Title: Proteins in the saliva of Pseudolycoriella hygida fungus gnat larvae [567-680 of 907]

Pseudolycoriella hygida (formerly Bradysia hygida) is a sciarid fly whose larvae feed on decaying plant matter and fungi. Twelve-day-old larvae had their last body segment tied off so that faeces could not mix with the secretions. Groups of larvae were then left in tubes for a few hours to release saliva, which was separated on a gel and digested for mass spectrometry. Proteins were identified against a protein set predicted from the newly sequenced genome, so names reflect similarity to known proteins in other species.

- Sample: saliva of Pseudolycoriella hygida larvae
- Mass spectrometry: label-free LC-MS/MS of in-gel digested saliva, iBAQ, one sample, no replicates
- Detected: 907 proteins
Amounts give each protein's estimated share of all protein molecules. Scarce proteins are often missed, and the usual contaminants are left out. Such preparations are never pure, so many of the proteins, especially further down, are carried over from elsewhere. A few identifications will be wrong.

567. Bhyg_17011-RAproteinName:"SimilartoAnp32, Bhyg_17011-RA protein Name:Similar to Anp32a Acidic leucine-rich nuclear phosphoprotein 32 family member A (Drosophila melanogaster) AED:0.45 eAED:0.45 QI:52: 57 ppm
568. Bhyg_05228-RAproteinName:"SimilartoSPON1, Bhyg_05228-RA protein Name:Similar to SPON1 Spondin-1 (Gallus gallus) AED:0.34 eAED:0.36 QI:0: 56 ppm
569. Bhyg_03762-RAproteinName:"SimilartoCAP1A, Bhyg_03762-RA protein Name:Similar to CAP1 Adenylyl cyclase-associated protein 1 (Bos taurus) AED:0.33 eAED:0.15 QI:0: 56 ppm
570. Bhyg_15981-RAproteinName:"SimilartoScsal, Bhyg_15981-RA protein Name:Similar to Scsalpha1 Succinate--CoA ligase: 55 ppm
571. Bhyg_06284-RAproteinName:"SimilartoGSTM1, Bhyg_06284-RA protein Name:Similar to GSTM1 Glutathione S-transferase Mu 1 (Macaca fascicularis) AED:0.31 eAED:0.31 QI:159: 54 ppm
572. Bhyg_07441-RAproteinName:"SimilartoSDR-1, Bhyg_07441-RA protein Name:Similar to SDR-1 Farnesol dehydrogenase (Aedes aegypti) AED:0.00 eAED:0.00 QI:110: 54 ppm
573. Bhyg_13059-RAproteinName:"SimilartoGLB1B, Bhyg_13059-RA protein Name:Similar to GLB1 Beta-galactosidase (Felis catus) AED:0.10 eAED:0.10 QI:254: 52 ppm
574. Bhyg_14987-RAproteinName:"SimilartoProsa, Bhyg_14987-RA protein Name:Similar to Prosalpha3 Proteasome subunit alpha type-4 (Drosophila melanogaster) AED:0.08 eAED:0.08 QI:186: 52 ppm
575. Bhyg_16346-RAproteinName:"Proteinofunkno, Bhyg_16346-RA protein Name:Protein of unknown function AED:0.01 eAED:0.00 QI:698: 52 ppm
576. Bhyg_07794-RAproteinName:"SimilartoGLIPR, Bhyg_07794-RA protein Name:Similar to GLIPR2 Golgi-associated plant pathogenesis-related protein 1 (Homo sapiens) AED:0.01 eAED:0.01 QI:47: 52 ppm
577. Bhyg_04885-RAproteinName:"SimilartoCox5b, Bhyg_04885-RA protein Name:Similar to Cox5b Cytochrome c oxidase subunit 5B, mitochondrial (Rattus norvegicus) AED:0.14 eAED:0.14 QI:115: 52 ppm
578. Bhyg_04653-RAproteinName:"SimilartopAbpP, Bhyg_04653-RA protein Name:Similar to pAbp Polyadenylate-binding protein (Drosophila melanogaster) AED:0.35 eAED:0.36 QI:606: 52 ppm
579. Bhyg_11343-RAproteinName:"SimilartoCht10, Bhyg_11343-RA protein Name:Similar to Cht10 Probable chitinase 10 (Drosophila melanogaster) AED:0.00 eAED:0.00 QI:185: 51 ppm
580. Bhyg_11073-RAproteinName:"Proteinofunkno, Bhyg_11073-RA protein Name:Protein of unknown function AED:0.20 eAED:0.20 QI:0: 51 ppm
581. Bhyg_05047-RAproteinName:"Proteinofunkno, Bhyg_05047-RA protein Name:Protein of unknown function AED:0.69 eAED:0.69 QI:0: 51 ppm
582. Bhyg_13552-RAproteinName:"SimilartoGldGl, Bhyg_13552-RA protein Name:Similar to Gld Glucose dehydrogenase: 50 ppm
583. Bhyg_09873-RAproteinName:"SimilartoAntig, Bhyg_09873-RA protein Name:Similar to Antigen 5 like allergen Cul n 1 (Culicoides nubeculosus) AED:0.12 eAED:0.12 QI:84: 50 ppm
584. Bhyg_11177-RAproteinName:"SimilartoMoeMo, Bhyg_11177-RA protein Name:Similar to Moe Moesin/ezrin/radixin homolog 1 (Drosophila pseudoobscura pseudoobscura) AED:0.41 eAED:0.42 QI:0: 50 ppm
585. Bhyg_08152-RAproteinName:"SimilartoAnxB9, Bhyg_08152-RA protein Name:Similar to AnxB9 Annexin B9 (Drosophila melanogaster) AED:0.73 eAED:0.78 QI:36: 49 ppm
586. Bhyg_00968-RAproteinName:"SimilartoGigas, Bhyg_00968-RA protein Name:Similar to Gigasin-6 (Crassostrea gigas) AED:0.05 eAED:0.05 QI:153: 49 ppm
587. Bhyg_13804-RAproteinName:"SimilartocysMC, Bhyg_13804-RA protein Name:Similar to cysM Cysteine synthase B (Escherichia coli (strain K12)) AED:0.01 eAED:0.01 QI:622: 49 ppm
588. Bhyg_14868-RAproteinName:"SimilartoPaoxP, Bhyg_14868-RA protein Name:Similar to Paox Peroxisomal N(1)-acetyl-spermine/spermidine oxidase (Mus musculus) AED:0.02 eAED:0.03 QI:423: 49 ppm
589. Bhyg_07719-RAproteinName:"SimilartoRpL19, Bhyg_07719-RA protein Name:Similar to RpL19 60S ribosomal protein L19 (Drosophila melanogaster) AED:0.18 eAED:0.18 QI:77: 49 ppm
590. Bhyg_10030-RAproteinName:"Proteinofunkno, Bhyg_10030-RA protein Name:Protein of unknown function AED:0.02 eAED:0.03 QI:12: 49 ppm
591. Bhyg_04021-RAproteinName:"Proteinofunkno, Bhyg_04021-RA protein Name:Protein of unknown function AED:0.08 eAED:0.08 QI:513: 49 ppm
592. Bhyg_01803-RAproteinName:"SimilartoSod2S, Bhyg_01803-RA protein Name:Similar to Sod2 Superoxide dismutase: 48 ppm
593. Bhyg_07412-RAproteinName:"SimilartoTR2Tr, Bhyg_07412-RA protein Name:Similar to TR2 Tropinone reductase 2 (Datura stramonium) AED:0.24 eAED:0.24 QI:0: 48 ppm
594. Bhyg_11578-RAproteinName:"Similartogpt2A, Bhyg_11578-RA protein Name:Similar to gpt2 Alanine aminotransferase 2 (Xenopus laevis) AED:0.15 eAED:0.15 QI:413: 46 ppm
595. Bhyg_13587-RAproteinName:"Proteinofunkno, Bhyg_13587-RA protein Name:Protein of unknown function AED:0.65 eAED:0.67 QI:58: 46 ppm
596. Bhyg_05282-RAproteinName:"SimilartoCaBP1, Bhyg_05282-RA protein Name:Similar to CaBP1 Protein disulfide-isomerase A6 homolog (Drosophila melanogaster) AED:0.10 eAED:0.10 QI:265: 46 ppm
597. Bhyg_03581-RAproteinName:"SimilartohgoHo, Bhyg_03581-RA protein Name:Similar to hgo Homogentisate 1,2-dioxygenase (Drosophila melanogaster) AED:0.18 eAED:0.18 QI:80: 45 ppm
598. Bhyg_14894-RAproteinName:"SimilartofabG3: 45 ppm
599. Bhyg_12634-RAproteinName:"Proteinofunkno, Bhyg_12634-RA protein Name:Protein of unknown function AED:0.03 eAED:0.03 QI:31: 45 ppm
600. Bhyg_16272-RAproteinName:"SimilartoTHIOT, Bhyg_16272-RA protein Name:Similar to THIO Thioredoxin (Geodia cydonium) AED:0.08 eAED:0.08 QI:136: 44 ppm
601. Bhyg_00933-RAproteinName:"Proteinofunkno, Bhyg_00933-RA protein Name:Protein of unknown function AED:0.26 eAED:0.32 QI:0: 44 ppm
602. Bhyg_10905-RAproteinName:"SimilartoD1Pro, Bhyg_10905-RA protein Name:Similar to D1 Protein D1 (Fragment) (Onchocerca volvulus) AED:0.10 eAED:0.10 QI:174: 44 ppm
603. Bhyg_03617-RAproteinName:"SimilartoAntig, Bhyg_03617-RA protein Name:Similar to Antigen 5 like allergen Cul n 1 (Culicoides nubeculosus) AED:0.04 eAED:0.04 QI:245: 44 ppm
604. Bhyg_05529-RAproteinName:"SimilartoCRYL1, Bhyg_05529-RA protein Name:Similar to CRYL1 Lambda-crystallin homolog (Homo sapiens) AED:0.06 eAED:0.06 QI:65: 43 ppm
605. Bhyg_12994-RAproteinName:"SimilartoNrgNe, Bhyg_12994-RA protein Name:Similar to Nrg Neuroglian (Drosophila melanogaster) AED:0.09 eAED:0.09 QI:0: 43 ppm
606. Bhyg_07029-RAproteinName:"SimilartosnkSe, Bhyg_07029-RA protein Name:Similar to snk Serine protease snake (Drosophila melanogaster) AED:0.00 eAED:0.00 QI:68: 42 ppm
607. Bhyg_16797-RAproteinName:"SimilartoAGAP0, Bhyg_16797-RA protein Name:Similar to AGAP005129 S-methyl-5-thioadenosine phosphorylase (Anopheles gambiae) AED:0.06 eAED:0.06 QI:198: 42 ppm
608. Bhyg_13464-RAproteinName:"Proteinofunkno, Bhyg_13464-RA protein Name:Protein of unknown function AED:0.44 eAED:0.61 QI:500: 41 ppm
609. Bhyg_09053-RAproteinName:"SimilartoAPODA, Bhyg_09053-RA protein Name:Similar to APOD Apolipoprotein D (Cavia porcellus) AED:0.00 eAED:0.00 QI:209: 41 ppm
610. Bhyg_13332-RAproteinName:"Proteinofunkno, Bhyg_13332-RA protein Name:Protein of unknown function AED:0.30 eAED:0.29 QI:136: 41 ppm
611. Bhyg_06294-RAproteinName:"SimilartoCD109, Bhyg_06294-RA protein Name:Similar to CD109 CD109 antigen (Homo sapiens) AED:0.04 eAED:0.04 QI:211: 40 ppm
612. Bhyg_09980-RAproteinName:"SimilartoupTro, Bhyg_09980-RA protein Name:Similar to up Troponin T, skeletal muscle (Drosophila melanogaster) AED:0.49 eAED:0.50 QI:0: 40 ppm
613. Bhyg_09007-RAproteinName:"SimilartoMAN2B, Bhyg_09007-RA protein Name:Similar to MAN2B1 Lysosomal alpha-mannosidase (Cavia porcellus) AED:0.41 eAED:0.41 QI:334: 40 ppm
614. Bhyg_11398-RAproteinName:"SimilartopshSe, Bhyg_11398-RA protein Name:Similar to psh Serine protease persephone (Drosophila melanogaster) AED:0.04 eAED:0.03 QI:1297: 40 ppm
615. Bhyg_03898-RAproteinName:"Proteinofunkno, Bhyg_03898-RA protein Name:Protein of unknown function AED:0.79 eAED:0.79 QI:0: 40 ppm
616. Bhyg_15589-RAproteinName:"SimilartoCCT8T, Bhyg_15589-RA protein Name:Similar to CCT8 T-complex protein 1 subunit theta (Gallus gallus) AED:0.02 eAED:0.02 QI:379: 40 ppm
617. Bhyg_08807-RAproteinName:"SimilartoProsb, Bhyg_08807-RA protein Name:Similar to Prosbeta7 Proteasome subunit beta type-4 (Drosophila melanogaster) AED:0.03 eAED:0.03 QI:105: 39 ppm
618. Bhyg_06959-RAproteinName:"SimilartoGstD1, Bhyg_06959-RA protein Name:Similar to GstD1 Glutathione S-transferase 1, isoform C (Anopheles gambiae) AED:0.28 eAED:0.28 QI:0: 39 ppm
619. Bhyg_09938-RAproteinName:"SimilartoeaSer, Bhyg_09938-RA protein Name:Similar to ea Serine protease easter (Drosophila melanogaster) AED:0.41 eAED:0.41 QI:0: 39 ppm
620. Bhyg_14465-RAproteinName:"SimilartotoPro, Bhyg_14465-RA protein Name:Similar to to Protein takeout (Drosophila melanogaster) AED:0.19 eAED:0.19 QI:86: 39 ppm
621. Bhyg_03806-RAproteinName:"SimilartoUBA1U, Bhyg_03806-RA protein Name:Similar to UBA1 Ubiquitin-like modifier-activating enzyme 1 (Oryctolagus cuniculus) AED:0.15 eAED:0.24 QI:0: 39 ppm
622. Bhyg_11134-RAproteinName:"SimilartoHsc70, Bhyg_11134-RA protein Name:Similar to Hsc70-2 Heat shock 70 kDa protein cognate 2 (Drosophila melanogaster) AED:0.08 eAED:0.08 QI:273: 38 ppm
623. Bhyg_10718-RAproteinName:"Proteinofunkno, Bhyg_10718-RA protein Name:Protein of unknown function AED:0.59 eAED:0.22 QI:4: 38 ppm
624. Bhyg_15873-RAproteinName:"SimilartoSH203, Bhyg_15873-RA protein Name:Similar to SH2032 Probable nitronate monooxygenase (Staphylococcus haemolyticus (strain JCSC1435)) AED:0.13 eAED:0.13 QI:0: 37 ppm
625. Bhyg_00746-RAproteinName:"Similartocao1C, Bhyg_00746-RA protein Name:Similar to cao1 Copper amine oxidase 1 (Schizosaccharomyces pombe (strain 972 / ATCC 24843)) AED:0.06 eAED:0.06 QI:596: 37 ppm
626. Bhyg_09402-RAproteinName:"Proteinofunkno, Bhyg_09402-RA protein Name:Protein of unknown function AED:0.10 eAED:0.10 QI:92: 37 ppm
627. Bhyg_06935-RAproteinName:"Similartoringe, Bhyg_06935-RA protein Name:Similar to ringer Tubulin polymerization-promoting protein homolog (Drosophila melanogaster) AED:0.24 eAED:0.24 QI:70: 36 ppm
628. Bhyg_11928-RAproteinName:"SimilartoK12H4, Bhyg_11928-RA protein Name:Similar to K12H4.7 Putative serine protease K12H4.7 (Caenorhabditis elegans) AED:0.05 eAED:0.05 QI:0: 36 ppm
629. Bhyg_06774-RAproteinName:"Proteinofunkno, Bhyg_06774-RA protein Name:Protein of unknown function AED:0.58 eAED:0.53 QI:60: 36 ppm
630. Bhyg_04178-RAproteinName:"SimilartoDLDDi, Bhyg_04178-RA protein Name:Similar to DLD Dihydrolipoyl dehydrogenase, mitochondrial (Homo sapiens) AED:0.12 eAED:0.12 QI:0: 36 ppm
631. Bhyg_16042-RAproteinName:"SimilartoCCT3T, Bhyg_16042-RA protein Name:Similar to CCT3 T-complex protein 1 subunit gamma (Drosophila melanogaster) AED:0.02 eAED:0.02 QI:365: 36 ppm
632. Bhyg_15141-RAproteinName:"SimilartoCct6a, Bhyg_15141-RA protein Name:Similar to Cct6a T-complex protein 1 subunit zeta (Mus musculus) AED:0.02 eAED:0.02 QI:290: 35 ppm
633. Bhyg_08589-RAproteinName:"SimilartoRpS94, Bhyg_08589-RA protein Name:Similar to RpS9 40S ribosomal protein S9 (Drosophila yakuba) AED:0.26 eAED:0.26 QI:0: 35 ppm
634. Bhyg_03853-RAproteinName:"Proteinofunkno, Bhyg_03853-RA protein Name:Protein of unknown function AED:0.02 eAED:0.02 QI:301: 35 ppm
635. Bhyg_07367-RAproteinName:"SimilartoHAGHH, Bhyg_07367-RA protein Name:Similar to HAGH Hydroxyacylglutathione hydrolase, mitochondrial (Gallus gallus) AED:0.05 eAED:0.05 QI:673: 35 ppm
636. Bhyg_00731-RAproteinName:"SimilartoN6amt, Bhyg_00731-RA protein Name:Similar to N6amt1 Methyltransferase N6AMT1 (Mus musculus) AED:0.04 eAED:0.04 QI:67: 35 ppm
637. Bhyg_10198-RAproteinName:"SimilartoCG220, Bhyg_10198-RA protein Name:Similar to CG2200 Probable alpha-aspartyl dipeptidase (Drosophila melanogaster) AED:0.06 eAED:0.06 QI:115: 34 ppm
638. Bhyg_11396-RAproteinName:"SimilartoAGAP0, Bhyg_11396-RA protein Name:Similar to AGAP011777 40S ribosomal protein SA (Anopheles gambiae) AED:0.24 eAED:0.27 QI:0: 34 ppm
639. Bhyg_11189-RAproteinName:"SimilartoAcads, Bhyg_11189-RA protein Name:Similar to Acadsb Short/branched chain specific acyl-CoA dehydrogenase, mitochondrial (Mus musculus) AED:0.44 eAED:0.44 QI:0: 34 ppm
640. Bhyg_16031-RAproteinName:"SimilartoRpn82, Bhyg_16031-RA protein Name:Similar to Rpn8 26S proteasome non-ATPase regulatory subunit 7 (Drosophila melanogaster) AED:0.07 eAED:0.07 QI:111: 34 ppm
641. Bhyg_01083-RAproteinName:"SimilartoProsb, Bhyg_01083-RA protein Name:Similar to Prosbeta4R2 Probable proteasome subunit beta type-2 (Drosophila melanogaster) AED:0.48 eAED:0.48 QI:238: 34 ppm
642. Bhyg_15503-RAproteinName:"SimilartoActnA, Bhyg_15503-RA protein Name:Similar to Actn Alpha-actinin, sarcomeric (Drosophila melanogaster) AED:0.12 eAED:0.12 QI:0: 34 ppm
643. Bhyg_04948-RAproteinName:"SimilartoV-typ, Bhyg_04948-RA protein Name:Similar to V-type proton ATPase subunit G (Manduca sexta) AED:0.08 eAED:0.08 QI:444: 34 ppm
644. Bhyg_04291-RAproteinName:"SimilartoDODAD, Bhyg_04291-RA protein Name:Similar to DODA DOPA 4,5-dioxygenase (Amanita muscaria) AED:0.32 eAED:0.33 QI:84: 34 ppm
645. Bhyg_16080-RAproteinName:"Proteinofunkno, Bhyg_16080-RA protein Name:Protein of unknown function AED:0.55 eAED:0.18 QI:72: 34 ppm
646. Bhyg_11651-RAproteinName:"SimilartoGM231, Bhyg_11651-RA protein Name:Similar to GM23154 Adenylosuccinate synthetase (Drosophila sechellia) AED:0.06 eAED:0.08 QI:0: 34 ppm
647. Bhyg_05198-RAproteinName:"SimilartoCG214, Bhyg_05198-RA protein Name:Similar to CG2145 Poly(U)-specific endoribonuclease homolog (Drosophila melanogaster) AED:0.46 eAED:0.46 QI:261: 33 ppm
648. Bhyg_09862-RAproteinName:"SimilartoRpS24, Bhyg_09862-RA protein Name:Similar to RpS2 40S ribosomal protein S2 (Drosophila melanogaster) AED:0.18 eAED:0.18 QI:0: 33 ppm
649. Bhyg_13495-RAproteinName:"SimilartoAraf4: 33 ppm
650. Bhyg_01973-RAproteinName:"SimilartoETFBE, Bhyg_01973-RA protein Name:Similar to ETFB Electron transfer flavoprotein subunit beta (Homo sapiens) AED:0.14 eAED:0.14 QI:49: 33 ppm
651. Bhyg_10608-RAproteinName:"SimilartoACO1C, Bhyg_10608-RA protein Name:Similar to ACO1 Cytoplasmic aconitate hydratase (Homo sapiens) AED:0.28 eAED:0.23 QI:93: 33 ppm
652. Bhyg_14646-RAproteinName:"SimilartoApepP, Bhyg_14646-RA protein Name:Similar to ApepP Xaa-Pro aminopeptidase ApepP (Drosophila melanogaster) AED:0.15 eAED:0.16 QI:0: 33 ppm
653. Bhyg_05027-RAproteinName:"SimilartoAGAP0, Bhyg_05027-RA protein Name:Similar to AGAP011580 Eukaryotic translation initiation factor 3 subunit K (Anopheles gambiae) AED:0.13 eAED:0.13 QI:25: 33 ppm
654. Bhyg_14441-RAproteinName:"SimilartoZanZo, Bhyg_14441-RA protein Name:Similar to Zan Zonadhesin (Mus musculus) AED:0.20 eAED:0.20 QI:0: 33 ppm
655. Bhyg_15911-RAproteinName:"SimilartoLta4h, Bhyg_15911-RA protein Name:Similar to Lta4h Leukotriene A-4 hydrolase (Mus musculus) AED:0.03 eAED:0.03 QI:0: 32 ppm
656. Bhyg_04690-RAproteinName:"SimilartosliPr, Bhyg_04690-RA protein Name:Similar to sli Protein slit (Drosophila melanogaster) AED:0.21 eAED:0.21 QI:0: 32 ppm
657. Bhyg_09108-RAproteinName:"SimilartoNit2O, Bhyg_09108-RA protein Name:Similar to Nit2 Omega-amidase NIT2 (Rattus norvegicus) AED:0.09 eAED:0.10 QI:81: 31 ppm
658. Bhyg_01594-RAproteinName:"Similartoaldh1, Bhyg_01594-RA protein Name:Similar to aldh1l1 Cytosolic 10-formyltetrahydrofolate dehydrogenase (Xenopus tropicalis) AED:0.08 eAED:0.08 QI:132: 31 ppm
659. Bhyg_03259-RAproteinName:"SimilartoDUTDe, Bhyg_03259-RA protein Name:Similar to DUT Deoxyuridine 5-triphosphate nucleotidohydrolase, mitochondrial (Homo sapiens) AED:0.40 eAED:0.40 QI:0: 31 ppm
660. Bhyg_15733-RAproteinName:"SimilartoHsp60, Bhyg_15733-RA protein Name:Similar to Hsp60A Heat shock protein 60A (Drosophila melanogaster) AED:0.06 eAED:0.06 QI:231: 31 ppm
661. Bhyg_01496-RAproteinName:"SimilartoDpep2, Bhyg_01496-RA protein Name:Similar to Dpep2 Dipeptidase 2 (Rattus norvegicus) AED:0.09 eAED:0.09 QI:10: 31 ppm
662. Bhyg_05442-RAproteinName:"SimilartobetaT, Bhyg_05442-RA protein Name:Similar to betaTub60D Tubulin beta-3 chain (Drosophila melanogaster) AED:0.24 eAED:0.24 QI:43: 30 ppm
663. Bhyg_07844-RAproteinName:"SimilartoMAPRE, Bhyg_07844-RA protein Name:Similar to MAPRE1 Microtubule-associated protein RP/EB family member 1 (Coturnix coturnix) AED:0.30 eAED:0.30 QI:0: 30 ppm
664. Bhyg_15008-RAproteinName:"SimilartoctpDy, Bhyg_15008-RA protein Name:Similar to ctp Dynein light chain 1, cytoplasmic (Drosophila melanogaster) AED:0.32 eAED:0.32 QI:0: 30 ppm
665. Bhyg_14813-RAproteinName:"Similartogtr-1: 30 ppm
666. Bhyg_06751-RAproteinName:"SimilartoSrp19, Bhyg_06751-RA protein Name:Similar to Srp19 Signal recognition particle 19 kDa protein (Drosophila melanogaster) AED:0.11 eAED:0.11 QI:35: 30 ppm
667. Bhyg_13918-RAproteinName:"SimilartoGPX7P, Bhyg_13918-RA protein Name:Similar to GPX7 Putative glutathione peroxidase 7, chloroplastic (Arabidopsis thaliana) AED:0.33 eAED:0.33 QI:81: 29 ppm
668. Bhyg_09177-RAproteinName:"Proteinofunkno, Bhyg_09177-RA protein Name:Protein of unknown function AED:0.27 eAED:0.26 QI:0: 29 ppm
669. Bhyg_04517-RAproteinName:"SimilartoGnpda, Bhyg_04517-RA protein Name:Similar to Gnpda1 Glucosamine-6-phosphate isomerase (Drosophila pseudoobscura pseudoobscura) AED:0.30 eAED:0.30 QI:0: 29 ppm
670. Bhyg_08554-RAproteinName:"SimilartoFCA1C, Bhyg_08554-RA protein Name:Similar to FCA1 Cytosine deaminase (Candida albicans (strain SC5314 / ATCC MYA-2876)) AED:0.49 eAED:0.52 QI:0: 29 ppm
671. Bhyg_13629-RAproteinName:"SimilartoAGAP0, Bhyg_13629-RA protein Name:Similar to AGAP009593 Zinc carboxypeptidase A 1 (Anopheles gambiae) AED:0.18 eAED:0.19 QI:10: 29 ppm
672. Bhyg_16894-RAproteinName:"SimilartoCCT5T, Bhyg_16894-RA protein Name:Similar to CCT5 T-complex protein 1 subunit epsilon (Macaca fascicularis) AED:0.05 eAED:0.05 QI:325: 29 ppm
673. Bhyg_01026-RAproteinName:"SimilartoTTPAL, Bhyg_01026-RA protein Name:Similar to TTPAL Alpha-tocopherol transfer protein-like (Homo sapiens) AED:0.42 eAED:0.46 QI:8: 29 ppm
674. Bhyg_17784-RAproteinName:"SimilartoBeta-, Bhyg_17784-RA protein Name:Similar to Beta-1,3-glucan-binding protein (Plodia interpunctella) AED:0.06 eAED:0.05 QI:0: 29 ppm
675. Bhyg_08205-RAproteinName:"SimilartoGYG1G, Bhyg_08205-RA protein Name:Similar to GYG1 Glycogenin-1 (Homo sapiens) AED:0.25 eAED:0.18 QI:0: 29 ppm
676. Bhyg_05953-RAproteinName:"SimilartoAldh1, Bhyg_05953-RA protein Name:Similar to Aldh1b1 Aldehyde dehydrogenase X, mitochondrial (Rattus norvegicus) AED:0.17 eAED:0.17 QI:31: 28 ppm
677. Bhyg_03696-RAproteinName:"SimilartoSpn28, Bhyg_03696-RA protein Name:Similar to Spn28Dc Serine protease inhibitor 28Dc (Drosophila melanogaster) AED:0.31 eAED:0.30 QI:0: 28 ppm
678. Bhyg_08555-RAproteinName:"SimilartoTmprs, Bhyg_08555-RA protein Name:Similar to Tmprss3 Transmembrane protease serine 3 (Mus musculus) AED:0.42 eAED:0.42 QI:125: 28 ppm
679. Bhyg_04641-RAproteinName:"SimilartoHSP11, Bhyg_04641-RA protein Name:Similar to HSP110 97 kDa heat shock protein (Mesocentrotus franciscanus) AED:0.43 eAED:0.45 QI:0: 28 ppm
680. Bhyg_07710-RAproteinName:"SimilartoIPO4I, Bhyg_07710-RA protein Name:Similar to IPO4 Importin-4 (Homo sapiens) AED:0.11 eAED:0.03 QI:46: 28 ppm